Proline (entries 1 to 282 of 848)

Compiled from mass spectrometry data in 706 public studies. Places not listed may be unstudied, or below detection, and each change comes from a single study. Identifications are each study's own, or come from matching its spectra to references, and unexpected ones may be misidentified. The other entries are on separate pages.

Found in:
• blood plasma (Homo sapiens) [77 studies]
• blood serum (Homo sapiens) [42 studies]
• liver (Mus musculus) [39 studies]
• blood serum (Mus musculus) [35 studies]
• blood plasma (Mus musculus) [27 studies]
• heart (Mus musculus) [17 studies]
• feces (Homo sapiens) [15 studies]
• feces (Mus musculus) [12 studies]
• urine (Homo sapiens) [11 studies]
• kidney (Mus musculus) [11 studies]
• cultured cells (Escherichia coli) [10 studies]
• cecal contents (Mus musculus) [10 studies]
• brain (Mus musculus) [9 studies]
• infected red blood cells (Plasmodium falciparum with Homo sapiens) [9 studies]
• lung (Mus musculus) [8 studies]
• K562 cells (Homo sapiens) [7 studies]
• bone marrow-derived macrophages (Mus musculus) [7 studies]
• liver (Rattus norvegicus) [7 studies]
• blood plasma (Rattus norvegicus) [7 studies]
• cerebrospinal fluid (Homo sapiens) [6 studies]
• red blood cells (Homo sapiens) [6 studies]
• skeletal muscle (Mus musculus) [6 studies]
• cultured cells (Saccharomyces cerevisiae) [6 studies]
• blood (Homo sapiens) [5 studies]
• A549 cells (Homo sapiens) [5 studies]
• liver (Homo sapiens) [5 studies]
• MCF7 cells (Homo sapiens) [5 studies]
• MDA-MB-231 cells (Homo sapiens) [5 studies]
• gastrocnemius muscle (Mus musculus) [5 studies]
• cerebrospinal fluid (Mus musculus) [5 studies]
• hippocampus (Mus musculus) [5 studies]
• feces (microbial community with Homo sapiens) [5 studies]
• saliva (Homo sapiens) [4 studies]
• left ventricle (Homo sapiens) [4 studies]
• CD8+ T cells (Mus musculus) [4 studies]
• quadriceps muscle (Mus musculus) [4 studies]
• spleen (Mus musculus) [4 studies]
• blood serum (Rattus norvegicus) [4 studies]
• hippocampus (Rattus norvegicus) [4 studies]
• heart (Rattus norvegicus) [4 studies]
• skeletal muscle (Bos taurus) [3 studies]
• whole body (Drosophila melanogaster) [3 studies]
• skeletal muscle (Homo sapiens) [3 studies]
• U2OS cells (Homo sapiens) [3 studies]
• HEK293 cells (Homo sapiens) [3 studies]
• leaf (Lactuca sativa) [3 studies]
• retina (Mus musculus) [3 studies]
• urine (Mus musculus) [3 studies]
• cecum (Mus musculus) [3 studies]
• cortex (Mus musculus) [3 studies]
• cultured cells (Streptococcus mutans) [3 studies]
• leaf (Zea mays) [3 studies]
• shoot (Arabidopsis thaliana) [2 studies]
• seedling (Arabidopsis thaliana) [2 studies]
• whole plant (Arabidopsis thaliana) [2 studies]
• leaf (Arabidopsis thaliana) [2 studies]
• root (Arabidopsis thaliana) [2 studies]
• uterine fluid (Bos taurus) [2 studies]
• L1 larva (Caenorhabditis elegans) [2 studies]
• blood serum (Canis lupus familiaris) [2 studies]
• liver (Danio rerio) [2 studies]
• head (Drosophila melanogaster) [2 studies]
• cultured cells (Fusobacterium nucleatum) [2 studies]
• breast cancer cell lines (Homo sapiens) [2 studies]
• kidney cancer cell lines (Homo sapiens) [2 studies]
• liver cancer cell lines (Homo sapiens) [2 studies]
• prostate cancer cell lines (Homo sapiens) [2 studies]
• stool (Homo sapiens) [2 studies]
• pancreas (Homo sapiens) [2 studies]
• MDA-MB-468 cells (Homo sapiens) [2 studies]
• AML cell lines (Homo sapiens) [2 studies]
• vitreous humor (Homo sapiens) [2 studies]
• pluripotent stem cells (Homo sapiens) [2 studies]
• induced neurons (Homo sapiens) [2 studies]
• breast milk (Homo sapiens) [2 studies]
• PC-3 cells (Homo sapiens) [2 studies]
• multiple myeloma cells (Homo sapiens) [2 studies]
• platelets (Homo sapiens) [2 studies]
• CAR T cells (Homo sapiens) [2 studies]
• HT-1080 cells (Homo sapiens) [2 studies]
• xenograft tumor (Homo sapiens with Mus musculus) [2 studies]
• A375 cells (Homo sapiens) [2 studies]
• right ventricle (Homo sapiens) [2 studies]
• cerebellum (Homo sapiens) [2 studies]
• HEK293T cells (Homo sapiens) [2 studies]
• SEM cells (Homo sapiens) [2 studies]
• embryo (Hordeum vulgare) [2 studies]
• cecal contents (Mesocricetus auratus) [2 studies]
• tumor interstitial fluid (Mus musculus) [2 studies]
• bone marrow (Mus musculus) [2 studies]
• RAW264.7 cells (Mus musculus) [2 studies]
• soleus muscle (Mus musculus) [2 studies]
• small intestine contents (Mus musculus) [2 studies]
• cecal contents (Mus musculus with Clostridium sporogenes) [2 studies]
• feces (Mus musculus with Clostridium sporogenes) [2 studies]
• heart ventricle (Mus musculus) [2 studies]
• CD4+ T cells (Mus musculus) [2 studies]
• peritoneal macrophages (Mus musculus) [2 studies]
• red blood cells (Mus musculus) [2 studies]
• colon (Mus musculus) [2 studies]
• cerebral cortex (Mus musculus) [2 studies]
• spleen B cells (Mus musculus) [2 studies]
• colon contents (Mus musculus) [2 studies]
• small intestine (Mus musculus) [2 studies]
• frontal cortex (Mus musculus) [2 studies]
• leaf (Oryza sativa) [2 studies]
• hypothalamus (Rattus norvegicus) [2 studies]
• brain (Rattus norvegicus) [2 studies]
• right ventricle (Rattus norvegicus) [2 studies]
• lung (Rattus norvegicus) [2 studies]
• cultured cells (Salmonella enterica) [2 studies]
• cultured cells (Staphylococcus aureus) [2 studies]
• kernel (Zea mays) [2 studies]
• feces (microbial community with Mus musculus) [2 studies]
• seawater (microbial community) [2 studies]
• cultured cells (Acinetobacter johnsonii) [1 study]
• cultured cells (Acinetobacter radioresistens) [1 study]
• eggs (Aedes albopictus) [1 study]
• plant tissue (Albizia julibrissin) [1 study]
• edible part (Allium cepa) [1 study]
• edible part (Allium sativum) [1 study]
• bulb (Allium sativum) [1 study]
• mature leaf (Amaranthus caudatus) [1 study]
• root (Amaranthus caudatus) [1 study]
• young leaf (Amaranthus caudatus) [1 study]
• plant tissue (Amorpha fruticosa) [1 study]
• whole animal (Aphaenogaster picea) [1 study]
• whole body (Apis mellifera) [1 study]
• brain (Apis mellifera) [1 study]
• seedling shoots (Arabidopsis thaliana) [1 study]
• inflorescence (Arabidopsis thaliana) [1 study]
• mixed tissues (Ardisia japonica) [1 study]
• cultured cells (Auxenochlorella protothecoides) [1 study]
• merozoites (Babesia divergens) [1 study]
• cultured cells (Bacillus subtilis) [1 study]
• cultured cells (Bacteria) [1 study]
• cultured cells (Bacteroides fragilis) [1 study]
• cultured cells (Bacteroides thetaiotaomicron) [1 study]
• cultured cells (Beauveria bassiana) [1 study]
• edible part (Beta vulgaris) [1 study]
• blood serum (Bos indicus) [1 study]
• blood serum (Bos taurus) [1 study]
• blood plasma (Bos taurus) [1 study]
• hypocotyl explant (Brassica napus) [1 study]
• root (Brassica napus with Plasmodiophora brassicae) [1 study]
• seedling (Brassica napus with Plasmodiophora brassicae) [1 study]
• leaf (Brassica nigra) [1 study]
• plant tissue (Broussonetia papyrifera) [1 study]
• whole animal (Caenorhabditis elegans) [1 study]
• several tissues (Callistemon rigidus) [1 study]
• dark tea (Camellia sinensis) [1 study]
• cultured cells (Candida albicans) [1 study]
• duodenum (Canis lupus familiaris) [1 study]
• ileum (Canis lupus familiaris) [1 study]
• biceps femoris muscle (Canis lupus familiaris) [1 study]
• long digital extensor muscle (Canis lupus familiaris) [1 study]
• MDCK cells (Canis lupus familiaris) [1 study]
• blood plasma (Canis lupus familiaris) [1 study]
• feces (Canis lupus familiaris) [1 study]
• blood plasma (Capra hircus) [1 study]
• milk (Capra hircus) [1 study]
• edible part (Capsicum annuum) [1 study]
• whole larvae (Centroptilum triangulifer) [1 study]
• protonema (Ceratodon purpureus) [1 study]
• plant tissue (Cheniella glauca) [1 study]
• hemolymph (Cherax tenuimanus) [1 study]
• cultured cells (Chlamydomonas reinhardtii) [1 study]
• edible part (Cicer arietinum) [1 study]
• several tissues (Citrus trifoliata) [1 study]
• mother bulb (Corydalis yanhusuo) [1 study]
• son bulb (Corydalis yanhusuo) [1 study]
• plant tissue (Cucurbita moschata) [1 study]
• root (Cynodon transvaalensis with Belonolaimus longicaudatus) [1 study]
• embryo (Danio rerio) [1 study]
• larva (Danio rerio) [1 study]
• brain (Danio rerio) [1 study]
• eye (Danio rerio) [1 study]
• fin (Danio rerio) [1 study]
• heart (Danio rerio) [1 study]
• intestine (Danio rerio) [1 study]
• muscle (Danio rerio) [1 study]
• blood serum (Danio rerio) [1 study]
• edible part (Daucus carota) [1 study]
• larva (Drosophila melanogaster) [1 study]
• whole body (Drosophila pseudoobscura) [1 study]
• whole body (Drosophila sechellia) [1 study]
• whole body (Drosophila simulans) [1 study]
• larva (Duponchelia fovealis) [1 study]
• larva (Duponchelia fovealis with Beauveria bassiana) [1 study]
• cultured cells (Eggerthella lenta) [1 study]
• feces (Felis catus) [1 study]
• edible part (Fragaria x ananassa) [1 study]
• cultured cells (Fragilariopsis cylindrus) [1 study]
• edible part (Glycine max) [1 study]
• cultured cells (Haemophilus influenzae) [1 study]
• latex (Hevea brasiliensis) [1 study]
• autonomic ganglia cancer cell lines (Homo sapiens) [1 study]
• biliary tract cancer cell lines (Homo sapiens) [1 study]
• bone cancer cell lines (Homo sapiens) [1 study]
• central nervous system cancer cell lines (Homo sapiens) [1 study]
• endometrium cancer cell lines (Homo sapiens) [1 study]
• haematopoietic and lymphoid cancer cell lines (Homo sapiens) [1 study]
• large intestine cancer cell lines (Homo sapiens) [1 study]
• lung cancer cell lines (Homo sapiens) [1 study]
• esophagus cancer cell lines (Homo sapiens) [1 study]
• ovary cancer cell lines (Homo sapiens) [1 study]
• pancreas cancer cell lines (Homo sapiens) [1 study]
• pleura cancer cell lines (Homo sapiens) [1 study]
• salivary gland cancer cell lines (Homo sapiens) [1 study]
• skin cancer cell lines (Homo sapiens) [1 study]
• soft tissue cancer cell lines (Homo sapiens) [1 study]
• stomach cancer cell lines (Homo sapiens) [1 study]
• thyroid cancer cells (Homo sapiens) [1 study]
• upper aerodigestive tract cancer cell lines (Homo sapiens) [1 study]
• urinary tract cancer cells (Homo sapiens) [1 study]
• peripheral blood myeloid cells (Homo sapiens) [1 study]
• tumor-infiltrating myeloid cells (Homo sapiens) [1 study]
• SNU-668 cells (Homo sapiens) [1 study]
• breast (Homo sapiens) [1 study]
• scalp (Homo sapiens) [1 study]
• Jurkat cells (Homo sapiens) [1 study]
• glioblastoma stem cells (Homo sapiens) [1 study]
• armpit skin surface (Homo sapiens) [1 study]
• keratinocytes (Homo sapiens) [1 study]
• melanoma cells (Homo sapiens) [1 study]
• sputum (Homo sapiens) [1 study]
• pancreatic cyst fluid (Homo sapiens) [1 study]
• BeWo cells (Homo sapiens) [1 study]
• prostate (Homo sapiens) [1 study]
• bone marrow plasma (Homo sapiens) [1 study]
• muscle (Homo sapiens) [1 study]
• HT-29 cells (Homo sapiens) [1 study]
• HepG2 cells (Homo sapiens) [1 study]
• B-cell ALL cell lines (Homo sapiens) [1 study]
• B-cell lymphoma cell lines (Homo sapiens) [1 study]
• CML cell lines (Homo sapiens) [1 study]
• Ewing sarcoma cell lines (Homo sapiens) [1 study]
• T-cell ALL cell lines (Homo sapiens) [1 study]
• T-cell lymphoma cell lines (Homo sapiens) [1 study]
• bile duct cancer cell lines (Homo sapiens) [1 study]
• chondrosarcoma cell lines (Homo sapiens) [1 study]
• colorectal cancer cell lines (Homo sapiens) [1 study]
• endometrial cancer cell lines (Homo sapiens) [1 study]
• esophageal cancer cell lines (Homo sapiens) [1 study]
• glioma cells (Homo sapiens) [1 study]
• other leukemia cell lines (Homo sapiens) [1 study]
• NSCLC cell lines (Homo sapiens) [1 study]
• small cell lung cancer cells (Homo sapiens) [1 study]
• Burkitt lymphoma cell lines (Homo sapiens) [1 study]
• diffuse large B-cell lymphoma cell lines (Homo sapiens) [1 study]
• Hodgkin lymphoma cell lines (Homo sapiens) [1 study]
• medulloblastoma cell lines (Homo sapiens) [1 study]
• melanoma cell lines (Homo sapiens) [1 study]
• mesothelioma cell lines (Homo sapiens) [1 study]
• neuroblastoma cell lines (Homo sapiens) [1 study]
• osteosarcoma cell lines (Homo sapiens) [1 study]
• ovarian cancer cell lines (Homo sapiens) [1 study]
• pancreatic cancer cell lines (Homo sapiens) [1 study]
• skin fibroblasts (Homo sapiens) [1 study]
• foreskin (Homo sapiens) [1 study]
• HTR-8/SVneo cells (Homo sapiens) [1 study]
• blood serum (Homo sapiens with Plasmodium falciparum) [1 study]
• OVCAR-8 cells (Homo sapiens) [1 study]
• NCI/ADR-RES cells (Homo sapiens) [1 study]
• jejunum lumen (Homo sapiens) [1 study]
• 8988T cells (Homo sapiens) [1 study]
• melanoma xenograft tumor (Homo sapiens with Mus musculus) [1 study]
• blood platelets (Homo sapiens) [1 study]
• induced pluripotent stem cells (Homo sapiens) [1 study]
• lung progenitor cells (Homo sapiens) [1 study]
• HK-2 cells (Homo sapiens) [1 study]
• 786-O cells (Homo sapiens) [1 study]
• 786-M1A cells (Homo sapiens) [1 study]
• 786-M2A cells (Homo sapiens) [1 study]
• HOG cells (Homo sapiens) [1 study]
• monocyte-derived macrophages (Homo sapiens) [1 study]
• monocyte-derived macrophages (Homo sapiens with Leishmania donovani) [1 study]
• midbrain organoids (Homo sapiens) [1 study]
• intestinal lumen (Homo sapiens) [1 study]
• neutrophils (Homo sapiens) [1 study]
• thyroid (Homo sapiens) [1 study]
• fallopian tube epithelial cells (Homo sapiens) [1 study]